Urinary proteome of PBS-injected control mice at day 5 [1-211 of 423]

Urine was collected from mice five days into a course of repeated PBS injections, the vehicle control for a long-term IL-33 administration model of pulmonary arterial hypertension. Proteins were quantified by label-free data-independent acquisition mass spectrometry.

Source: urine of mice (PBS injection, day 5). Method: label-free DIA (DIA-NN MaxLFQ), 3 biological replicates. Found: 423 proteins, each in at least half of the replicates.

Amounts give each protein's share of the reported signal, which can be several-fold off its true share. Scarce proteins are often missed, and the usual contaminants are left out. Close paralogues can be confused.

Mup1 (Major urinary protein 1) [P11588]: 540000 ppm; Mup3 (Major urinary protein 3) [P04939]: 230000 ppm; Mup20 (Major urinary protein 20) [Q5FW60]: 59000 ppm; Mup2 (Major urinary protein 2) [P11589]: 52000 ppm; Mup17 (Major urinary protein 17) [B5X0G2]: 47000 ppm; Klk1 (Kallikrein-1) [P15947]: 11000 ppm; Cfd (Complement factor D) [P03953]: 9100 ppm; Umod (Uromodulin) [Q91X17]: 5400 ppm; Psap (Prosaposin) [Q61207]: 3600 ppm; Egf (Pro-epidermal growth factor) [P01132]: 2600 ppm; Atox1 (Copper transport protein ATOX1) [O08997]: 2200 ppm; Napsa (Napsin-A) [O09043]: 1900 ppm; Svs4 (Seminal vesicle secretory protein 4) [P18419]: 1700 ppm; Lrp2 (Low-density lipoprotein receptor-related protein 2) [A2ARV4]: 1600 ppm; Spink1 (Serine protease inhibitor Kazal-type 1) [P09036]: 1500 ppm.
Dnase1 (Deoxyribonuclease-1) [P49183]: 1300 ppm; Mep1a (Meprin A subunit alpha) [P28825]: 1300 ppm; Ly6c1 (Lymphocyte antigen 6C1) [P0CW02]: 1300 ppm; Hamp2 (Hepcidin-2) [Q80T19]: 1300 ppm; Scgb2b20 (Secretoglobin family 2B member 20) [Q9JI02]: 1200 ppm; Sbp (Prostatic spermine-binding protein) [P15501]: 1100 ppm; F2 (Prothrombin) [P19221]: 1100 ppm; Alb (Albumin) [P07724]: 1000 ppm; Ly6d (Lymphocyte antigen 6D) [P35459]: 740 ppm; Obp1a (Odorant-binding protein 1a) [Q9D3H2]: 720 ppm; Spp1 (Osteopontin) [P10923]: 690 ppm; Svs5 (Seminal vesicle secretory protein 5) [P30933]: 640 ppm; Yipf3 (Protein YIPF3) [Q3UDR8]: 620 ppm; Kap (Kidney androgen-regulated protein) [P61110]: 490 ppm; Mup5 (Major urinary protein 5) [P11591]: 490 ppm.
Sh3bgrl3 (SH3 domain-binding glutamic acid-rich-like protein 3) [Q91VW3]: 470 ppm; Gm2a (Ganglioside GM2 activator) [Q60648]: 450 ppm; Grn (Progranulin) [P28798]: 410 ppm; Ptgds (Prostaglandin-H2 D-isomerase) [O09114]: 410 ppm; Tff2 (Trefoil factor 2) [Q03404]: 400 ppm; Cdh1 (Cadherin-1) [P09803]: 400 ppm; Ambp (Protein AMBP) [Q07456]: 380 ppm; Clu (Clusterin) [Q06890]: 370 ppm; Ctse (Cathepsin E) [P70269]: 330 ppm; Serpina1d (Alpha-1-antitrypsin 1-4) [Q00897]: 320 ppm; Lyve1 (Lymphatic vessel endothelial hyaluronic acid receptor 1) [Q8BHC0]: 280 ppm; Retnla (Resistin-like alpha) [Q9EP95]: 270 ppm; Svs6 (Seminal vesicle secretory protein 6) [Q64356]: 270 ppm; Glycam1 (Glycosylation-dependent cell adhesion molecule 1) [Q02596]: 240 ppm; Amy2a5 (Pancreatic alpha-amylase 2a5) [P00688]: 230 ppm.
Actb/Actg1 (Actin, cytoplasmic 1) [P60710]: 210 ppm; Serpina1e (Alpha-1-antitrypsin 1-5) [Q00898]: 200 ppm; Svs3a (Seminal vesicle secretory protein 3A) [F2Z472]: 190 ppm; Tff3 (Trefoil factor 3) [Q62395]: 180 ppm; Ly6c2 (Lymphocyte antigen 6C2) [P0CW03]: 180 ppm; Wfdc15b (WAP four-disulfide core domain protein 15B) [Q9JHY4]: 170 ppm; Plau (Urokinase-type plasminogen activator) [P06869]: 160 ppm; Wfdc2 (WAP four-disulfide core domain protein 2) [Q9DAU7]: 160 ppm; Igfbp7 (Insulin-like growth factor-binding protein 7) [Q61581]: 160 ppm; Fn1 (Fibronectin) [P11276]: 150 ppm; Asap2 (Arf-GAP with SH3 domain, ANK repeat and PH domain-containing protein 2) [Q7SIG6]: 150 ppm; Tff1 (Trefoil factor 1) [Q08423]: 150 ppm; Pzp (Pregnancy zone protein) [Q61838]: 150 ppm; Mep1b (Meprin A subunit beta) [Q61847]: 140 ppm; Nucb1 (Nucleobindin-1) [Q02819]: 140 ppm.
Pcolce (Procollagen C-endopeptidase enhancer 1) [Q61398]: 130 ppm; Col12a1 (Collagen alpha-1(XII) chain) [Q60847]: 130 ppm; Klk1b5 (Kallikrein 1-related peptidase b5) [P15945]: 130 ppm; Cst3 (Cystatin-C) [P21460]: 130 ppm; Sod1 (Superoxide dismutase [Cu-Zn]) [P08228]: 120 ppm; Msmb (Beta-microseminoprotein) [O08540]: 120 ppm; Kng1 (Kininogen-1) [O08677]: 120 ppm; B2m (Beta-2-microglobulin) [P01887]: 110 ppm; Smr2 (Submaxillary gland androgen-regulated protein 2, isoform alpha) [O09133]: 110 ppm; Leg1 (Protein LEG1 homolog) [Q8C6C9]: 110 ppm; Anpep (Aminopeptidase N) [P97449]: 110 ppm; Cd44 (CD44 antigen) [P15379]: 110 ppm; Acta2 (Actin, aortic smooth muscle) [P62737]: 100 ppm; Nutf2 (Nuclear transport factor 2) [P61971]: 99 ppm; Ca1 (Carbonic anhydrase 1) [P13634]: 99 ppm.
Ldhb (L-lactate dehydrogenase B chain) [P16125]: 95 ppm; Tgm4 (Protein-glutamine gamma-glutamyltransferase 4) [Q8BZH1]: 93 ppm; Sod3 (Extracellular superoxide dismutase [Cu-Zn]) [O09164]: 92 ppm; Vdac1 (Non-selective voltage-gated ion channel VDAC1) [Q60932]: 91 ppm; Cpq (Carboxypeptidase Q) [Q9WVJ3]: 90 ppm; Ear1 (Eosinophil cationic protein 1) [P97426]: 90 ppm; Prg4 (Proteoglycan 4) [Q9JM99]: 90 ppm; Ly86 (Lymphocyte antigen 86) [O88188]: 89 ppm; Ass1 (Argininosuccinate synthase) [P16460]: 87 ppm; Phpt1 (14 kDa phosphohistidine phosphatase) [Q9DAK9]: 87 ppm; Thbs1 (Thrombospondin-1) [P35441]: 85 ppm; Ctsa (Lysosomal protective protein) [P16675]: 84 ppm; Dpp7 (Dipeptidyl peptidase 2) [Q9ET22]: 84 ppm; Cfb (Complement factor B) [P04186]: 82 ppm; Apod (Apolipoprotein D) [P51910]: 82 ppm.
Apoh (Beta-2-glycoprotein 1) [Q01339]: 80 ppm; Gpx6 (Glutathione peroxidase 6) [Q91WR8]: 79 ppm; Pgls (6-phosphogluconolactonase) [Q9CQ60]: 79 ppm; Cd59a (CD59A glycoprotein) [O55186]: 78 ppm; Ubb/Ubc/Rps27a/… (Polyubiquitin-B) [P0CG49]: 76 ppm; Ctbs (Di-N-acetylchitobiase) [Q8R242]: 72 ppm; Ahsg (Alpha-2-HS-glycoprotein) [P29699]: 71 ppm; Psca (Prostate stem cell antigen) [P57096]: 67 ppm; Wfdc3 (WAP four-disulfide core domain protein 3) [Q14AE4]: 66 ppm; Vasn (Vasorin) [Q9CZT5]: 64 ppm; Prdx6 (Peroxiredoxin-6) [O08709]: 62 ppm; Efemp1 (EGF-containing fibulin-like extracellular matrix protein 1) [Q8BPB5]: 62 ppm; Col1a1 (Collagen alpha-1(I) chain) [P11087]: 62 ppm; Akr1c21 (Aldo-keto reductase family 1 member C21) [Q91WR5]: 61 ppm; Ces1c (Carboxylesterase 1C) [P23953]: 61 ppm.
Nme2 (Nucleoside diphosphate kinase B) [Q01768]: 59 ppm; Ctsb (Cathepsin B) [P10605]: 59 ppm; Pigr (Polymeric immunoglobulin receptor) [O70570]: 58 ppm; Pate4 (Prostate and testis expressed protein 4) [Q09098]: 57 ppm; Hexb (Beta-hexosaminidase subunit beta) [P20060]: 56 ppm; Prss8 (Prostasin) [Q9ESD1]: 55 ppm; Ctsz (Cathepsin Z) [Q9WUU7]: 55 ppm; Obp2a (Odorant-binding protein 2a) [Q8K1H9]: 55 ppm; Mdh1 (Malate dehydrogenase, cytoplasmic) [P14152]: 54 ppm; Defb1 (Beta-defensin 1) [P56386]: 54 ppm; Tf (Serotransferrin) [Q921I1]: 53 ppm; Pbsn (Probasin) [O08976]: 53 ppm; Plg (Plasminogen) [P20918]: 52 ppm; Asah1 (Acid ceramidase) [Q9WV54]: 49 ppm; Galns (N-acetylgalactosamine-6-sulfatase) [Q571E4]: 49 ppm.
Orm1 (Alpha-1-acid glycoprotein 1) [Q60590]: 49 ppm; Npc2 (NPC intracellular cholesterol transporter 2) [Q9Z0J0]: 48 ppm; Ggt1 (Glutathione hydrolase 1 proenzyme) [Q60928]: 48 ppm; Ca2 (Carbonic anhydrase 2) [P00920]: 48 ppm; Neu1 (Sialidase-1) [O35657]: 47 ppm; Serpina1b (Alpha-1-antitrypsin 1-2) [P22599]: 47 ppm; Aldob (Fructose-bisphosphate aldolase B) [Q91Y97]: 46 ppm; Hpx (Hemopexin) [Q91X72]: 46 ppm; P01660 (Ig kappa chain V-III region PC 3741/TEPC 111): 46 ppm; Retnlg (Resistin-like gamma) [Q8K426]: 46 ppm; Hspg2 (Basement membrane-specific heparan sulfate proteoglycan core protein) [Q05793]: 46 ppm; Glb1 (Beta-galactosidase) [P23780]: 46 ppm; P01723 (Ig lambda-1 chain V region): 44 ppm; Lgals3bp (Galectin-3-binding protein) [Q07797]: 44 ppm; Igkv5-48 (Immunoglobulin kappa variable 5-48) [P01642]: 43 ppm.
Gapdh (Glyceraldehyde-3-phosphate dehydrogenase) [P16858]: 42 ppm; Cdh13 (Cadherin-13) [Q9WTR5]: 42 ppm; Ywhaz (14-3-3 protein zeta/delta) [P63101]: 42 ppm; Vdac3 (Non-selective voltage-gated ion channel VDAC3) [Q60931]: 41 ppm; Ldha (L-lactate dehydrogenase A chain) [P06151]: 41 ppm; Ace (Angiotensin-converting enzyme) [P09470]: 40 ppm; Vcam1 (Vascular cell adhesion protein 1) [P29533]: 40 ppm; Clec2d (C-type lectin domain family 2 member D) [Q91V08]: 40 ppm; Mybpc2 (Myosin-binding protein C, fast-type) [Q5XKE0]: 38 ppm; Abracl (Costars family protein ABRACL) [Q4KML4]: 38 ppm; Sord (Sorbitol dehydrogenase) [Q64442]: 37 ppm; Ppt2 (Lysosomal thioesterase PPT2) [O35448]: 37 ppm; Qsox1 (Sulfhydryl oxidase 1) [Q8BND5]: 37 ppm; Afm (Afamin) [O89020]: 37 ppm; Icoslg (ICOS ligand) [Q9JHJ8]: 37 ppm.
P01843 (Ig lambda-1 chain C region): 36 ppm; Slc5a2 (Sodium/glucose cotransporter 2) [Q923I7]: 36 ppm; Tnfrsf11a (Tumor necrosis factor receptor superfamily member 11A) [O35305]: 35 ppm; Dsc2 (Desmocollin-2) [P55292]: 35 ppm; Ctsd (Cathepsin D) [P18242]: 35 ppm; Gaa (Lysosomal alpha-glucosidase) [P70699]: 34 ppm; P01864 (Ig gamma-2A chain C region secreted form): 34 ppm; Igkc (Immunoglobulin kappa constant) [P01837]: 33 ppm; Vnn1 (Pantetheinase) [Q9Z0K8]: 32 ppm; Tpp1 (Tripeptidyl-peptidase 1) [O89023]: 32 ppm; Cubn (Cubilin) [Q9JLB4]: 31 ppm; Ifnar2 (Interferon alpha/beta receptor 2) [O35664]: 30 ppm; Plxdc2 (Plexin domain-containing protein 2) [Q9DC11]: 30 ppm; Cfi (Complement factor I) [Q61129]: 29 ppm; Tmem106b (Transmembrane protein 106B) [Q80X71]: 29 ppm.
Gns (N-acetylglucosamine-6-sulfatase) [Q8BFR4]: 29 ppm; Gas6 (Growth arrest-specific protein 6) [Q61592]: 28 ppm; Slc25a3 (Solute carrier family 25 member 3) [Q8VEM8]: 28 ppm; Btd (Biotinidase) [Q8CIF4]: 28 ppm; Prdx5 (Peroxiredoxin-5, mitochondrial) [P99029]: 27 ppm; Mien1 (Migration and invasion enhancer 1) [Q9CQ86]: 27 ppm; Ttr (Transthyretin) [P07309]: 27 ppm; Pgk1 (Phosphoglycerate kinase 1) [P09411]: 26 ppm; Cdh11 (Cadherin-11) [P55288]: 26 ppm; Hspa8 (Heat shock cognate 71 kDa protein) [P63017]: 26 ppm; Mxra8 (Matrix remodeling-associated protein 8) [Q9DBV4]: 25 ppm; F11r (Junctional adhesion molecule A) [O88792]: 25 ppm; S100g (Protein S100-G) [P97816]: 24 ppm; Ctsh (Pro-cathepsin H) [P49935]: 24 ppm; Eef1a1 (Elongation factor 1-alpha 1) [P10126]: 24 ppm.
Txndc17 (Thioredoxin domain-containing protein 17) [Q9CQM5]: 23 ppm; Serpina3k (Serine protease inhibitor A3K) [P07759]: 23 ppm; Acvr1b (Activin receptor type-1B) [Q61271]: 23 ppm; Camp (Cathelicidin antimicrobial peptide) [P51437]: 23 ppm; Abca13 (ATP-binding cassette sub-family A member 13) [Q5SSE9]: 23 ppm; Idh1 (Isocitrate dehydrogenase [NADP] cytoplasmic) [O88844]: 23 ppm; Cdcp3 (Putative DMBT1-like protein) [Q8BZE1]: 22 ppm; Gpx3 (Glutathione peroxidase 3) [P46412]: 22 ppm; Lamp2 (Lysosome-associated membrane glycoprotein 2) [P17047]: 22 ppm; Prcp (Lysosomal Pro-X carboxypeptidase) [Q7TMR0]: 21 ppm; Myh4 (Myosin-4) [Q5SX39]: 21 ppm; Nucb2 (Nucleobindin-2) [P81117]: 21 ppm; Capn5 (Calpain-5) [O08688]: 21 ppm; Mb (Myoglobin) [P04247]: 21 ppm; Fbp1 (Fructose-1,6-bisphosphatase 1) [Q9QXD6]: 21 ppm.
Alpl (Alkaline phosphatase, tissue-nonspecific isozyme) [P09242]: 20 ppm; Pla2g7 (Platelet-activating factor acetylhydrolase) [Q60963]: 20 ppm; Ca15 (Carbonic anhydrase 15) [Q99N23]: 20 ppm; Wfdc21 (Protein Wfdc21) [Q8BTE6]: 20 ppm; Smpdl3a (Cyclic GMP-AMP phosphodiesterase SMPDL3A) [P70158]: 20 ppm; Atp6v1a (V-type proton ATPase catalytic subunit A) [P50516]: 20 ppm; Spinkl (Serine protease inhibitor kazal-like protein, minor form) [Q8CEK3]: 19 ppm; Il4r (Interleukin-4 receptor subunit alpha) [P16382]: 19 ppm; Fuca1 (Tissue alpha-L-fucosidase) [Q99LJ1]: 19 ppm; H2-Q10 (H-2 class I histocompatibility antigen, Q10 alpha chain) [P01898]: 18 ppm; Serpina1a (Alpha-1-antitrypsin 1-1) [P07758]: 18 ppm; Aoah (Acyloxyacyl hydrolase) [O35298]: 18 ppm; H2bc7/H2bc14/H2bc3/… (Histone H2B type 1-F/J/L) [P10853]: 18 ppm; Fxyd2 (Sodium/potassium-transporting ATPase subunit gamma) [Q04646]: 18 ppm; Flna (Filamin-A) [Q8BTM8]: 18 ppm.
Mfge8 (Lactadherin) [P21956]: 18 ppm.

Major urinary proteins, the lipocalins that male mice excrete in large amounts, dominate the list, followed by kidney-derived proteins such as kallikrein-1, uromodulin, EGF precursor and megalin (Lrp2). Seminal vesicle secretory proteins and prostatic spermine-binding protein reflect the male accessory gland secretions that normally enter mouse urine.